Dync1li2 – Cytoplasmic dynein 1 light intermediate chain 2 in Mus musculus (entries 1 to 183 of 366)

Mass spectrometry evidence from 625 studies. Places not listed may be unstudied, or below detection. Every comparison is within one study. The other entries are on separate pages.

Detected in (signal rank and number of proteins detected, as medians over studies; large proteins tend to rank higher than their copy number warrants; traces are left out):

  round spermatids [#460 of 6100 (2 studies, 400 to 520)]
  midbrain [#440 of 5100 (1 study)]
  peripheral nerve [#340 of 2900 (1 study)]
  cortical astrocytes [#700 of 6500 (1 study)]
  testis [#660 of 5200 (9 studies, middle half 590 to 890)]
  dorsal root ganglion [#880 of 7900 (3 studies, 420 to 1300)]
  hippocampal neurons [#880 of 7300 (2 studies, 800 to 960)]
  cortical neurons (Mus musculus with West Nile virus) [#720 of 4800 (1 study)]
  embryonic cerebral cortex [#840 of 6200 (2 studies, 760 to 900)]
  calvarial osteoblasts [#760 of 4800 (1 study)]
  tenocytes [#880 of 6200 (1 study)]
  podocytes [#830 of 5500 (2 studies, 370 to 1300)]
  B16-F10 cells [#970 of 7400 (1 study)]
  embryo head [#970 of 7400 (1 study)]
  glomeruli [#1100 of 9700 (1 study)]
  kidney glomerulus [#1100 of 8800 (1 study)]
  inhibitory forebrain neurons [#740 of 3800 (1 study)]
  olfactory bulb [#740 of 3600 (3 studies, 600 to 1800)]
  neocortex [#880 of 5100 (1 study)]
  sciatic nerve [#920 of 5500 (6 studies, 370 to 1300)]
  prefrontal cortex [#950 of 5600 (4 studies, 800 to 1100)]
  C2C12 cells [#1100 of 7200 (1 study)]
  corpus callosum [#930 of 5100 (2 studies, 640 to 1200)]
  spermatocytes [#1100 of 7000 (1 study)]
  nucleus pulposus [#890 of 4300 (1 study)]
  liver sinusoidal endothelial cells [#1100 of 6500 (1 study)]
  thalamus [#1000 of 5200 (2 studies)]
  cortical neurons [#1000 of 5200 (8 studies, middle half 800 to 1300)]
  ML-1 cells [#1200 of 7000 (1 study)]
  frontal cortex [#950 of 4200 (3 studies, 910 to 1800)]
  paw skin [#1200 of 6900 (2 studies, 980 to 1500)]
  hippocampal CA pyramidal cell layer [#920 of 3800 (1 study)]
  ventral tegmental area [#860 of 3200 (1 study)]
  liver endothelial cells [#970 of 4100 (1 study)]
  lens fiber cells [#730 of 2300 (1 study)]
  brainstem [#1100 of 5000 (2 studies, 1000 to 1200)]
  colon epithelial cells [#1200 of 5800 (4 studies, 1000 to 1800)]
  primary neurons [#1500 of 9200 (1 study)]
  lung fibroblasts [#1300 of 7100 (1 study)]
  brain [#1100 of 4400 (46 studies, middle half 930 to 1300)]
  dentate gyrus granule cell layer [#980 of 3700 (1 study)]
  cardiac endothelial cells [#750 of 2100 (1 study)]
  forebrain excitatory neurons [#1100 of 4700 (1 study)]
  KPK cells [#1000 of 3700 (1 study)]
  spinal cord [#950 of 3300 (5 studies, 280 to 1000)]
  3T3-L1 adipocytes [#910 of 3000 (1 study)]
  lung [#1200 of 5400 (20 studies, middle half 1000 to 1400)]
  astrocytes [#1400 of 6800 (2 studies, 1300 to 1500)]
  cortico-hippocampal neurons [#1000 of 3800 (1 study)]
  striatum [#1200 of 5100 (9 studies, middle half 1100 to 1500)]
  cerebral cortex [#1200 of 4800 (14 studies, middle half 940 to 1300)]
  spinal cord neural stem cells [#1200 of 5400 (1 study)]
  tibialis anterior muscle [#930 of 3000 (1 study)]
  hypothalamus [#1200 of 5000 (8 studies, middle half 1000 to 1800)]
  embryonic fibroblasts [#1200 of 5300 (24 studies, middle half 1100 to 1700)]
  neuroblastoma tumor [#1600 of 8200 (2 studies, 1500 to 1700)]
  epididymal white adipose tissue [#1300 of 5500 (4 studies, 790 to 1700)]
  cortex [#1200 of 4200 (3 studies, 540 to 1200)]
  intestinal epithelial cells [#1600 of 7300 (1 study)]
  mixed forebrain culture [#1100 of 3300 (1 study)]
  diaphragm [#1400 of 6100 (1 study)]
  bEnd.3 cells [#1300 of 5300 (2 studies, 1100 to 1600)]
  visceral adipose tissue [#1500 of 6300 (2 studies, 1400 to 1500)]
  subcutaneous adipose tissue [#1500 of 6200 (2 studies, 1400 to 1600)]
  large intestine [#1600 of 7300 (1 study)]
  gastric epithelial cells [#1200 of 4400 (1 study)]
  pericytes [#1300 of 5000 (1 study)]
  cortical projection neurons [#710 of 1400 (1 study)]
  skin fibroblasts [#1400 of 5400 (1 study)]
  soleus muscle [#1300 of 4900 (4 studies, 1100 to 1700)]
  hippocampus [#1200 of 4300 (41 studies, middle half 1100 to 1500)]
  forebrain [#1300 of 4700 (2 studies, 960 to 1600)]
  MEF cells [#1400 of 5100 (1 study)]
  gonadal white adipocytes [#1700 of 7600 (1 study)]
  iKras PDAC cells [#1400 of 5100 (1 study)]
  NIH-3T3 cells [#1400 of 4900 (7 studies, 1100 to 2200)]
  muscle stem cells [#1500 of 5900 (2 studies, 1400 to 1600)]
  stomach [#1700 of 7700 (3 studies, 1700 to 2000)]
  pancreatic epithelial cells [#1400 of 5400 (1 study)]
  cortical cultures [#1000 of 2700 (2 studies, 540 to 1500)]
  alveolar macrophages [#1200 of 4000 (1 study)]
  hepatoma cells [#1800 of 8600 (1 study)]
  MutuDC cells [#1600 of 6400 (1 study)]
  glomerular endothelial cells [#1300 of 4000 (1 study)]
  thoracic aorta [#1800 of 7900 (1 study)]
  cardiomyocytes [#1300 of 3900 (2 studies, 1200 to 1300)]
  cortical GFP-negative cells [#1300 of 3900 (2 studies, 1100 to 1400)]
  GT1-7 cells [#1200 of 3700 (1 study)]
  neural progenitor cells [#990 of 2400 (3 studies, 370 to 2200)]
  nucleus accumbens [#1200 of 3400 (2 studies, 1000 to 1400)]
  B16 cells [#1500 of 5600 (1 study)]
  ovary [#1700 of 6900 (2 studies, 1600 to 1800)]
  cardiac outflow tract [#1600 of 6200 (1 study)]
  cecum [#1400 of 4200 (1 study)]
  glomerulus [#1500 of 5100 (4 studies, 1500 to 3200)]
  cortical cultures (Mus musculus with Human alphaherpesvirus 1) [#1400 of 4100 (1 study)]
  gonadal adipose tissue [#1700 of 6400 (1 study)]
  lens [#1200 of 3100 (2 studies)]
  pancreatic cancer organoids [#1600 of 5100 (1 study)]
  CLU177 cells [#1400 of 4100 (1 study)]
  bone marrow-derived macrophages [#1600 of 5100 (11 studies, middle half 1400 to 1700)]
  mini-oocytes [#1700 of 6000 (1 study)]
  pancreas [#1800 of 7000 (3 studies, 1600 to 2000)]
  posterior presomitic mesoderm [#1900 of 7400 (1 study)]
  KP-1 cells [#1300 of 3600 (1 study)]
  retina [#1500 of 4500 (11 studies, middle half 1300 to 1700)]
  neural stem cells [#1400 of 4000 (3 studies, 650 to 1500)]
  somites [#1900 of 7500 (1 study)]
  LM3 cells [#1700 of 5800 (1 study)]
  motor cortex [#1000 of 2100 (1 study)]
  alveolar type 2 cells [#1400 of 3700 (1 study)]
  colonic mucus [#880 of 1500 (1 study)]
  heart left ventricle [#1600 of 5000 (3 studies, 1200 to 1800)]
  cerebellum [#1400 of 3600 (11 studies, middle half 1000 to 1400)]
  skeletal muscle fibers [#990 of 1800 (1 study)]
  spermatogonia [#1800 of 5900 (2 studies)]
  Neuro-2a cells [#1900 of 6900 (3 studies, 1700 to 2500)]
  anterior presomitic mesoderm [#2000 of 7500 (1 study)]
  submandibular gland [#1400 of 3900 (1 study)]
  NCU10K cells [#1400 of 3600 (1 study)]
  small cell lung cancer cells [#1800 of 5700 (1 study)]
  spinal cord macrophages [#2100 of 8400 (1 study)]
  spinal cord stem cell cultures [#1700 of 4900 (1 study)]
  right atrium [#1800 of 5500 (2 studies, 1600 to 1900)]
  subcutaneous white adipose tissue [#1900 of 6100 (3 studies, 1800 to 2000)]
  neural retina [#1900 of 6200 (2 studies)]
  sperm [#1600 of 4600 (2 studies, 670 to 2600)]
  Paneth cells (Mus musculus with Salmonella enterica) [#1600 of 4600 (1 study)]
  microglia [#1900 of 6000 (9 studies, middle half 1400 to 2100)]
  left atrium [#1800 of 5300 (2 studies, 1600 to 2000)]
  cultured microglia [#2000 of 7000 (1 study)]
  ventral mesencephalon [#940 of 1500 (1 study)]
  Pfa1 cells [#1600 of 4100 (1 study)]
  granulosa cells [#1400 of 3200 (1 study)]
  brown adipose tissue [#1800 of 5300 (6 studies, 750 to 2400)]
  abscess interface (Mus musculus with Staphylococcus aureus) [#1200 of 2200 (1 study)]
  dentate gyrus [#1500 of 3800 (2 studies, 1200 to 1900)]
  peritoneal exudate cells [#1700 of 4700 (1 study)]
  brain endothelial cells [#1600 of 4300 (5 studies, 1400 to 2300)]
  NSC-34 cells [#2000 of 6300 (1 study)]
  macrophages [#1900 of 5500 (2 studies, 1700 to 2000)]
  colon (Mus musculus with Citrobacter rodentium) [#1700 of 4700 (1 study)]
  reprogrammed hepatocytes [#1600 of 3800 (1 study)]
  lung adenocarcinoma cells [#1900 of 5500 (1 study)]
  E0771 cells [#2000 of 6000 (1 study)]
  medial prefrontal cortex [#1200 of 2400 (1 study)]
  Hoxb8-derived macrophages [#1800 of 5100 (2 studies, 1700 to 2000)]
  distal colon [#2000 of 6000 (1 study)]
  mesangial cells [#1500 of 3500 (1 study)]
  fibroblasts [#2100 of 6400 (2 studies, 1600 to 2500)]
  C2C12 myotubes [#1600 of 3700 (4 studies, 1100 to 1800)]
  N9 microglia [#2100 of 6300 (1 study)]
  MPC3 cells [#1300 of 2500 (1 study)]
  mast cells [#2100 of 6600 (1 study)]
  peritoneal macrophages [#2200 of 6800 (1 study)]
  sublingual gland [#1600 of 3900 (1 study)]
  left ventricle [#1800 of 4900 (4 studies, 1500 to 2000)]
  mIMCD-3 cells [#1900 of 5100 (2 studies, 1500 to 2200)]
  Paneth cells [#1800 of 4600 (1 study)]
  colon [#1600 of 3300 (12 studies, middle half 1400 to 1800)]
  colon epithelium (Mus musculus with Citrobacter rodentium) [#2100 of 6300 (1 study)]
  aorta [#1800 of 4400 (3 studies, 1800 to 1900)]
  lung tumor [#1900 of 5000 (2 studies, 1200 to 2600)]
  pancreatic islets [#2100 of 5900 (5 studies, 1500 to 3300)]
  kidney abscess (Mus musculus with Staphylococcus aureus) [#1300 of 2100 (1 study)]
  intestine [#2400 of 7600 (3 studies, 1900 to 2900)]
  head [#2100 of 5800 (1 study)]
  kidney cortex [#1200 of 1800 (1 study)]
  LLC cells [#2100 of 5500 (1 study)]
  right ventricle [#2000 of 4900 (3 studies, 1700 to 2100)]
  lymph node fibroblastic reticular cells [#1500 of 2800 (1 study)]
  AML12 cells [#1800 of 4100 (3 studies, 1500 to 1900)]
  heart [#1900 of 4200 (26 studies, middle half 1600 to 2300)]
  muscle-tendon junction [#1700 of 3400 (1 study)]
  small intestine [#2300 of 6000 (2 studies, 1900 to 2600)]
  spleen [#2500 of 7000 (10 studies, middle half 2200 to 2800)]
  muscle [#1700 of 3500 (2 studies, 1300 to 2200)]
  tail tendon [#1400 of 2300 (1 study)]
  adipose tissue [#2400 of 6500 (1 study)]
  proximal colon [#2300 of 5900 (1 study)]
  kidney [#2300 of 5900 (16 studies, middle half 2100 to 2700)]
  Purkinje cells [#1600 of 2600 (1 study)]
  full-grown oocytes [#2000 of 4200 (1 study)]